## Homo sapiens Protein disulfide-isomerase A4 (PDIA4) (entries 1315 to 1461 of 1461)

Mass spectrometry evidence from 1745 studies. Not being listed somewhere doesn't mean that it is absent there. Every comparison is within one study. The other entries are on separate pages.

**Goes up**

- human SH-SY5Y neuroblastoma cells | retinoic acid in 10% FBS for 6 days vs undifferentiated | 2.1x (n=3)
- human SH-SY5Y neuroblastoma cells | retinoic acid then retinoic acid plus TPA in 10% FBS for 6 days vs undifferentiated | 2.4x (n=3)
- human SH-SY5Y neuroblastoma cells | retinoic acid in 3% FBS for 6 days vs undifferentiated | 1.5x (n=3)
- human SH-SY5Y neuroblastoma cells | retinoic acid then retinoic acid plus TPA in 3% FBS for 6 days vs undifferentiated | 1.9x (n=3)
- patient-derived SU-DIPGXIII diffuse midline glioma cells | FB23-2 (8 µM, 24 h) vs DMSO | 2.4x (n=3)
- human SW620 colorectal adenocarcinoma cells vs human SW480 colorectal adenocarcinoma cells | SW620 vs SW480 cells | 1.4x (n=3)
- culture supernatant of human THP-1 cells | TNF plus cycloheximide (24 h) vs before treatment | 1.6x (n=4)
- PMA-differentiated human THP-1 macrophages | MVA infection (12 h) vs mock-infected (12 h) | 1.5x (n=2)
- PMA-differentiated human THP-1 macrophages | MVA infection with cytosine arabinoside (12 h) vs mock-infected (12 h) | 1.4x (n=2)
- decalcified lumbar vertebral cancellous bone from human cadavers | osteoblastic vs osteolytic prostate cancer bone metastasis | 1.5x (n=14)

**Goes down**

- human ASC/TERT1 adipose-derived mesenchymal stem cells carrying a control shRNA vector | osteogenic induction for 14 days vs growth medium (day 0), control shRNA cells | 1.6x (n=3)
- human cerebral organoids derived from stem cells | day 70 vs day 0 of differentiation | 1.5x (n=4)
- human cerebral organoids derived from stem cells | day 120 vs day 0 of differentiation | 1.5x (n=4)
- conditioned basal media from primary human coronary artery smooth muscle cells | wild-type anastellin (30 µM, 24 h) vs untreated | 2.5x (n=3)
- cortical neurons differentiated from human induced pluripotent stem cells vs neural progenitor cells differentiated from human induced pluripotent stem cells | neurons vs neural progenitor cells | 2.7x (n=6)
- 10-week cortical organoids differentiated from human induced pluripotent stem cells vs human induced pluripotent stem cells (UCLiOO017-A-1 line) | cortical organoids (IDMA medium) vs undifferentiated iPSCs | 2.4x (n=3)
- 10-week cortical organoids differentiated from human induced pluripotent stem cells vs human induced pluripotent stem cells (UCLiOO017-A-1 line) | cortical organoids (BrainPhys medium) vs undifferentiated iPSCs | 2.7x (n=3)
- human neural stem cells differentiated in culture for 14 days vs human neural stem cells in culture | 14 days of differentiation (PBS) vs undifferentiated | 1.6x (n=3)
- microdissected parenchymal regions of pancreas from pancreatic ductal adenocarcinoma patients | neoplastic parenchyma vs histologically healthy acinar parenchyma | 1.7x (n=9)
- human HaCaT keratinocyte cell line | UVA irradiation (24 h) vs unirradiated | 1.6x (n=5)
- hepatic progenitor cells (day 9 of differentiation) derived from human embryonic stem cells | HNF4A DNA-binding domain deletion vs wild type, at day 9 | 2.2x (n=4)
- immature hepatocytes (day 16 of differentiation) derived from human embryonic stem cells | HNF4A DNA-binding domain deletion vs wild type, at day 16 | 2x (n=4)
- human iPSC-derived NGN2-induced glial-free excitatory neurons (igNeurons) differentiated from iPSCs | day 40 neurons vs undifferentiated iPSCs | 2.3x (n=3)
- human iPSC-derived cells carrying doxycycline-inducible NGN2, cultured feeder-free | day 14 of neuronal induction vs undifferentiated iPSCs | 1.8x (n=3)
- human iPSC-derived cardiomyocytes | day 60 vs day 5 of maturation, cTnC D65A mutant | 1.8x (n=3)
- human KOLF2.1J iPSCs differentiated into neurons in culture | day 7 of neuronal differentiation vs undifferentiated iPSCs | 1.5x (n=5)
- human KOLF2.1J iPSCs differentiated into neurons in culture | day 10 of neuronal differentiation vs undifferentiated iPSCs | 1.7x (n=5)
- human KOLF2.1J iPSCs differentiated into neurons in culture | day 14 of neuronal differentiation vs undifferentiated iPSCs | 1.7x (n=5)
- human KOLF2.1J iPSCs differentiated into neurons in culture | day 21 of neuronal differentiation vs undifferentiated iPSCs | 1.8x (n=5)
- human KOLF2.1J iPSCs differentiated into neurons in culture | day 28 of neuronal differentiation vs undifferentiated iPSCs | 1.9x (n=5)
- human K562 chronic myeloid leukemia cells and their imatinib-resistant derivative ImR | imatinib-resistant ImR vs parental K562, both drug-free | 1.7x (n=4)
- culture medium of human kidney PDGFRβ+ mesenchymal cells | TGF-β1 (48 h) vs untreated | 1.5x (n=3)
- culture medium of human kidney PDGFRβ+ mesenchymal cells | TGF-β1 (72 h) vs untreated | 1.5x (n=3)
- culture medium of human kidney PDGFRβ+ mesenchymal cells | TGF-β1 (96 h) vs untreated | 1.3x (n=3)
- membrane proteins from human lung adenocarcinoma cell lines | CL1-5 cell line vs CL1-0 cell line | 2.3x (n=3)
- human MDA-MB-231 breast cancer cells vs human MCF-10A breast epithelial cells | MDA-MB-231 triple-negative breast cancer cells vs non-tumorigenic MCF-10A cells | 1.6x (n=9)
- human MDA-MB-435 cells | CPYPP (10 µM, 24 h) vs untreated | 1.9x (n=2)
- WHO grade I meningioma tumour tissue from patients | formalin-fixed paraffin-embedded vs fresh frozen preservation | 2.1x (n=8)
- 3D neural stem cell spheroids derived from human SBAD2 iPSCs by neural induction vs human SBAD2 induced pluripotent stem cells | day 21 neural stem cells vs day 0 iPSCs | 1.6x (n=5)
- formalin-fixed paraffin-embedded pancreas tissue from people | acinar cell carcinoma vs normal | 3.3x (n=9)
- formalin-fixed paraffin-embedded pancreas tissue from people | pancreatoblastoma vs normal | 4x (n=9)
- formalin-fixed paraffin-embedded pancreas tissue from people | pancreatic ductal adenocarcinoma vs normal | 4.4x (n=9)
- single human PC3 prostate cancer cells | cisplatin-induced drug-resistant cells vs parental | 1.5x (n=72)
- orthotopic tumours from human VCaP prostate cancer cells grown in the prostate of male nude mice | castration-resistant VCaP-CR vs hormone-naive VCaP tumours | 2x (n=3)
- human RPE1 cells arrested in G1 with palbociclib | enlarged cells vs contact-inhibited cells, both in palbociclib for 6 days | 1.7x (n=3)
- sonicate fluid from arthroplasty components removed at revision surgery from people | periprosthetic joint infection vs non-infectious arthroplasty failure | 1.6x (n=24)

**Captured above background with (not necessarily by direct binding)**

- anti-HA pull-downs from human A375 melanoma cells | HA-EDEM2 pull-down vs empty vector pull-down | 16x (n=3)
- anti-HA pull-downs from human A549 cells expressing HA-tagged viral proteins | HA-SARS-CoV-2 ORF3 pull-down vs control pull-down | 2.3x (n=4)
- anti-His pull-downs from human A549 lung carcinoma cells transfected with GFP-His-tagged constructs | NCAP-GFP-His pull-down vs GFP-His alone, both untreated | quantified only in NCAP, untreated (n=3)
- anti-HA pull-downs of ER-enriched post-mitochondrial fractions from human A549 cells | calnexin-HA pull-down vs untagged-cell pull-down, mock-infected | 20x (n=6)
- RNA pull-downs from human A549 lung cancer cell lysates | LncPTEN1 RNA pull-down vs control pull-down | 4.1x (n=3)
- anti-HA Lyso-IP from human ARPE19 cells | TMEM192-HA Lyso-IP of wild type cells vs cells without HA tag | 2.3x (n=4)
- immunoprecipitates from human chronic lymphocytic leukemia cells vs immunoprecipitates from human B-cell lysates | TCL1A antibody pull-down vs IgG isotype control | quantified only in CLL TCL1A IP (n=3)
- anti-FLAG pull-downs from human cells expressing FLAG-tagged constructs | RP11-433J24.5 microprotein pull-down vs FLAG control | 3.3x (n=3)
- RHBDL4 substrate-trap pull-downs from human cells | RHBDL4 Dap trap vs catalytically dead Ala RHBDL4 | quantified only in Dap trap (n=3)
- co-immunoprecipitates from transfected human cells | IL-12alpha co-IP vs empty vector, both UV-irradiated | 84x (n=3)
- co-immunoprecipitates from transfected human cells | IL-23alpha co-IP vs empty vector, both UV-irradiated | 15x (n=3)
- streptavidin pull-downs of biotinylated proteins from human cells expressing APEX constructs | APEX-KCNK3 pull-down vs YFP or empty-vector control | 3.5x (n=3)
- streptavidin pull-downs of mitochondrial fractions from human cultured cells expressing TurboID (BF) fusions | ATP5A pull-down vs mitochondrial-targeted control, empty vector, DMSO | 2.1x (n=3)
- streptavidin pull-downs from human primary fibroblasts expressing PRSS35-BirA-HA | PRSS35-BirA-HA induced with doxycycline vs uninduced vehicle control | 27x (n=3)
- anti-EZH1 pull-downs from human fibroblasts vs anti-IgG pull-downs from human fibroblasts | EZH1 pull-down vs IgG control, cycling cells | quantified only in Cycling EZH1 (n=3)
- anti-EZH1 pull-downs from human fibroblasts vs anti-IgG pull-downs from human fibroblasts | EZH1 pull-down vs IgG control, quiescent cells | quantified only in Quiescent EZH1 (n=3)
- immunoprecipitates from parental human HCT116 cells | HUWE1 pull-down vs IgG control, parental cells | quantified only in Parental HUWE1 IP (n=3)
- BirA*-FLAG bait BioID streptavidin pull-downs from human Flp-In T-REx 293 cells | Kir2.1 Δ314-315 mutant BioID vs transmembrane control BioID | quantified only in Kir2.1 mutant (n=3)
- Strep-Tactin pull-downs from human HEK293 Flp-In T-REx cells stably expressing Strep-HA tagged bait proteins | PP1alpha pull-down vs GFP alone | 5x (n=3)
- anti-FLAG pull-downs from human Flp-In T-REx HEK293 cells inducibly expressing V5-FLAG-tagged GCase or empty vector | wild-type GCase pull-down vs empty vector control | 9.1x (n=2)
- anti-FLAG pull-downs from human Flp-In T-REx HEK293 cells inducibly expressing V5-FLAG-tagged GCase or empty vector | E326K GCase pull-down vs empty vector control | 8.4x (n=2)
- anti-FLAG pull-downs from human Flp-In T-REx HEK293 cells inducibly expressing V5-FLAG-tagged GCase or empty vector | L444P GCase pull-down vs empty vector control | 6x (n=2)
- streptavidin pull-downs of miniTurbo proximity labelling in human Flp-In T-REx 293 cells | RIPK2-miniTurbo pull-down vs GFP-miniTurbo, both DMSO | 2.1x (n=3)
- pull-downs with recombinant K57A-Rlig1 from lysates of human HEK293 Rlig1-knockout cells vs pull-downs with beads alone from lysates of human HEK293 Rlig1-knockout cells | K57A-Rlig1 pull-down vs bead control, menadione-treated cells | 55x (n=3)
- acyl-biotin exchange streptavidin pull-downs from human HEK293 cells | hydroxylamine-treated (S-palmitoylated protein enrichment) vs no hydroxylamine control | 9.7x (n=4)
- streptavidin pull-downs of biotinylated proteins from human HEK293T cells transiently expressing APEX2 fusion proteins | GPER1-APEX2 proximity labelling vs APEX2-NES control | 18x (n=3)
- streptavidin pull-downs of biotinylated proteins from human HEK293T cells transiently expressing APEX2 fusion proteins | GPER1-APEX2 with estradiol vs APEX2-NES control | 16x (n=3)
- streptavidin pull-downs from methanol-fixed human HEK293T cells expressing profilin 1 variants, labelled in trans with antibody-APEX2 | SunTag-tagged PFN1 C71G vs untagged PFN1 C71G | 2x (n=3)
- streptavidin pull-downs from human MDA-MB-468 cells | LOX-BioID pull-down vs control pull-down | 170x (n=3)
- streptavidin pull-downs of biotinylated proteins from human MRC-5/hTERT lung fibroblasts expressing TurboID fusions | IFNAR1-TurboID vs Lyn11-GFP-TurboID, both with IFN-α2 for 60 min | quantified only in IFNAR1 60 min (n=3)
- streptavidin pull-downs from human cells with doxycycline-induced NRAS Q61R expression after 14 days of senescence induction | 673A-Ald probe pull-down vs DMSO no-probe control | 3.4x (n=4)
- streptavidin pull-downs from human cells with doxycycline-induced NRAS Q61R expression after 14 days of senescence induction | 673A-MA probe pull-down vs DMSO no-probe control | 11x (n=4)
- KMT2A-rearranged B-cell precursor acute lymphoblastic leukemia patient-derived xenograft cells isolated from spleens of NSG mice | surface biotinylation pull-down vs non-biotinylated control | quantified only in Biotinylated (n=11)
- pull-downs from mitochondria of human PLB-985 cells | HSP27 pull-down vs non-bait control | 2.5x (n=6)
- NeutrAvidin pull-downs from polarized human T84 cell monolayers on transwell inserts | basolateral biotinylated pull-down vs non-biotinylated background | 5.5x (n=4)
- BioID proximity-labelled proteins from human T-REx HEK293 cells | Env BioID vs negative control | 22x (n=4)
- BioID proximity-labelled proteins from human T-REx HEK293 cells | NS2B BioID vs negative control | 14x (n=4)
- BioID proximity-labelled proteins from human T-REx HEK293 cells | NS4A BioID vs negative control | 28x (n=4)
- BioID proximity-labelled proteins from human T-REx HEK293 cells | NS4B BioID vs negative control | 27x (n=4)
- BioID proximity-labelled proteins from human T-REx HEK293 cells | PreM/M BioID vs negative control | 31x (n=3)
- streptavidin pull-downs from human U87MG glioma cells | surface-biotinylated capture vs control capture, normoxia | quantified only in Surface normoxia (n=3)
- streptavidin pull-downs from human U87MG glioma cells | endocytosed biotinylated capture vs control capture, normoxia | quantified only in Endocytosed normoxia (n=3)

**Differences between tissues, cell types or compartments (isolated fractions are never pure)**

- Homo sapiens | primary adipocytes vs stromal vascular fraction | 2.3x lower (n=7)
- guanidine-HCl extracts of thoracic aortic aneurysm tissue from patients | anion exchange early peak vs protein extract | 16x higher (n=3)
- guanidine-HCl extracts of thoracic aortic aneurysm tissue from patients | anion exchange late peak vs early peak | 17x lower (n=3)
- Homo sapiens | blood outgrowth endothelial cells vs umbilical vein endothelial cells, both untreated | 1.6x higher (n=3)
- extracellular vesicles isolated by density gradient from postmortem brain tissue of individuals with Alzheimer's disease | density fraction 4 (endo-lysosomal-enriched EVs) vs fraction 1 (plasma membrane-enriched EVs) | 1.7x higher (n=8)
- extracellular vesicles isolated by density gradient from postmortem brain tissue of individuals with Alzheimer's disease | density fraction 7 (mitochondria-enriched EVs) vs fraction 4 (endo-lysosomal-enriched EVs) | 1.8x higher (n=8)
- FACS-sorted T cell populations from peripheral blood of healthy adult volunteers | MAIT cells vs non-MAIT CD3+ T cells | 1.8x higher (n=3)
- Homo sapiens CD4+ T cells | membrane/organelle fraction vs cytosol, resting cells | 3.7x higher (n=3)
- cortical brain tissue of healthy adult humans | isolated cerebral vessels vs bulk cortical tissue | 3.4x higher (n=4)
- Homo sapiens cultured cells | nucleus vs cytoplasm in mock-infected cells | 5.3x lower (n=4)
- conditioned medium of human DiFi colorectal cancer cells | exomeres vs extracellular vesicle pellet, 2D culture | quantified only in Exomere 2D (n=3)
- conditioned medium of human DiFi colorectal cancer cells | supermeres vs extracellular vesicle pellet, 2D culture | quantified only in Supermere 2D (n=3)
- conditioned medium of human DiFi colorectal cancer cells | supermeres vs extracellular vesicle pellet, 3D culture | 4.6x higher (n=3)
- laser-capture microdissected formalin-fixed lung tissue from humans | epithelium overlying fibroblastic foci vs IPF alveoli | 1.5x higher (n=11)
- laser-capture microdissected formalin-fixed lung tissue from humans | fibroblastic foci vs IPF alveoli | 2.1x higher (n=12)
- Homo sapiens | fibroblasts vs iPSCs | 1.4x higher (n=3)
- Homo sapiens foreskin fibroblasts | nuclear vs cytoplasmic fraction, mock-infected | 9x lower (n=3)
- Homo sapiens | tumor cell regions vs cancer-associated fibroblast regions | 2.1x higher (n=3)
- Homo sapiens HBMEC/ciB cells | plasma membrane vs crude membrane in HBMEC/ciB cells | 1.5x lower (n=3)
- Homo sapiens hCMEC/D3 cells | plasma membrane vs crude membrane in hCMEC/D3 cells | 1.9x lower (n=3)
- Homo sapiens | immortalized HCMEC/D3 cells vs primary HBMVEC | 2.5x lower (n=3)
- Homo sapiens | HCT116 vs HCT15 cells, both with BSA vehicle | 1.5x lower (n=6)
- Homo sapiens HEK293F cells | nuclear fraction vs cytoplasmic fraction | 8.9x lower (n=4)
- human HEK293T cells expressing cleavable epitope-tagged REEP5 | microsomes vs cell lysate | 2.3x higher (n=3)
- human HEK293T cells expressing cleavable epitope-tagged SEC61b | microsomes vs cell lysate | 2.3x higher (n=3)
- Homo sapiens | hepatic stellate cells vs hepatocytes | 6.7x lower (n=3)
- Homo sapiens | HepG2 cells vs PH5CH hepatocytes | 3.4x higher (n=3)
- Homo sapiens | HT-29 cells vs iPSCs | 1.5x higher (n=3)
- Homo sapiens | Huh-7 Lunet hepatoma cells vs HEK293 cells | 1.9x higher (n=4)
- Homo sapiens | hiPS cells vs HEK293 cells, both carrying inducible KRAB-dCas9 | 3.7x higher (n=3)
- Homo sapiens iPSC-derived cortical neurons | neurites vs somata, wild-type ZNF804A | 1.7x lower (n=5)
- extracellular vesicles from conditioned medium of human Jurkat cells | 100,000 g pellet vs 10,000 g pellet | 2.2x lower (n=3)
- Homo sapiens | KURAMOCHI vs NIHOVCAR3 cells | 2x higher (n=6)
- Homo sapiens | liver sinusoidal endothelial cells vs hepatocytes | 8.2x lower (n=3)
- Homo sapiens | low-density vs normal-density neutrophils, both from G-CSF-treated donors | 2.2x higher (n=6)
- Homo sapiens | low-density vs normal-density neutrophils, both after surgery | 2.3x higher (n=4)
- extracellular vesicles from human MDA-MB-231 breast cancer cells | MoVes vs small EVs | 46x higher (n=3)
- Homo sapiens | monocytes vs CD8+ T cells | 2.2x higher (n=4)
- human neural stem cells | nucleus vs whole cell input | 2x lower (n=4)
- human neural stem cells | nucleus vs cytosol | 2.1x lower (n=4)
- Homo sapiens | hSYN1::dTomato+ neurons vs SOX2::EGFP+ progenitors at day 90 | 1.4x lower (n=3)
- Homo sapiens | islets vs exocrine tissue, non-pregnant | 3.3x lower (n=6)
- Homo sapiens skeletal muscle | type II vs type I fibers, before training | 1.7x lower (n=12)
- human SW480 colorectal cancer cells | small extracellular vesicles vs cell lysate | quantified only in SW480 lysate (n=3)
- human SW480 colorectal cancer cells | large extracellular vesicles vs cell lysate | 37x lower (n=3)
- human SW480 colorectal cancer cells | small membrane-bound remnants vs cell lysate | 2.8x lower (n=3)
- human SW620 colorectal cancer cells | small extracellular vesicles vs cell lysate | 150x lower (n=3)
- human SW620 colorectal cancer cells | large extracellular vesicles vs cell lysate | 7.1x lower (n=3)
- Homo sapiens trophectoderm stem cells | extruded nanovesicles vs whole cell lysate | 2x lower (n=5)
- Homo sapiens trophectoderm stem cells | extracellular vesicles vs whole cell lysate | 2.4x lower (n=6)
- Homo sapiens | whole adipose tissue vs stromal vascular fraction | 2.1x lower (n=7)

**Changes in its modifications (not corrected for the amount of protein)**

- K211 acetylation (P13667): human HAP1 cells | HDAC3 knockout with catalytically inactive HDAC3 vs wild type | 1.7x higher (n=3)
- K218 acetylation (P13667): human HAP1 cells | MS-275 (3 µM, 24 h) vs untreated | 1.3x higher (n=3)
- K256 acetylation (P13667): human HAP1 cells | MS-275 (3 µM, 24 h) vs untreated | 1.3x higher (n=3)
- K294 acetylation (P13667): human HAP1 cells | MS-275 (3 µM, 24 h) vs untreated | 1.3x higher (n=3)
- K485 acetylation (P13667): human HAP1 cells | MS-275 (3 µM, 24 h) vs untreated | 1.3x higher (n=3)
- K611 acetylation (P13667): human HAP1 cells | MS-275 (3 µM, 24 h) vs untreated | 1.3x higher (n=3)
- K616 acetylation (P13667): human HAP1 cells | MS-275 (3 µM, 24 h) vs untreated | 1.4x higher (n=3)
- K637 acetylation (P13667): human HAP1 cells | MS-275 (3 µM, 24 h) vs untreated | 1.3x higher (n=3)